Library-matched small molecules in human feces from a sleep and circadian disruption study

Stool from human volunteers in a study of sleep loss and circadian disruption was analysed by untargeted reversed-phase liquid chromatography with tandem mass spectrometry in positive ion mode, with all study conditions pooled. Compound names come from matching fragmentation spectra against reference libraries. These methods recover only a small, uneven subset of the fecal metabolome.

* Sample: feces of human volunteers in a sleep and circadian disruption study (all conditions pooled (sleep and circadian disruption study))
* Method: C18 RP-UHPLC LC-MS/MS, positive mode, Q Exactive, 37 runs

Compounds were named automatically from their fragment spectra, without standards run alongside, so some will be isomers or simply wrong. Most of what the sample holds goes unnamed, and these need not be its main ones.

| name | runs identified in |
| --- | --- |
| Syringaldehyde | 13/37 |
| Syringic acid | 13/37 |
| Azelaic acid | 7/37 |
| Phenylacetylglutamine | 7/37 |
| Coniferyl aldehyde | 6/37 |
| Lithocholic acid | 6/37 |
| Citrulline | 5/37 |
| Tetrahydroharman-3-carboxylic acid | 5/37 |
| N1-Acetylspermidine | 3/37 |
| 12-Ketolithocholic acid | 2/37 |
| 3,4,5-Trimethoxyphenol | 2/37 |
| Glu-Tyr | 2/37 |
| Glycerophosphocholine | 2/37 |
| Piperine | 2/37 |
| Taurolithocholic acid | 2/37 |

Secondary bile acids from gut bacterial metabolism, including lithocholic and 12-ketolithocholic acid and the taurine conjugate taurolithocholic acid, are among the identifications. Several plant-derived phenolics linked to lignin and dietary fibre, such as syringaldehyde, syringic acid and coniferyl aldehyde, reflect what the volunteers ate, and piperine comes from black pepper.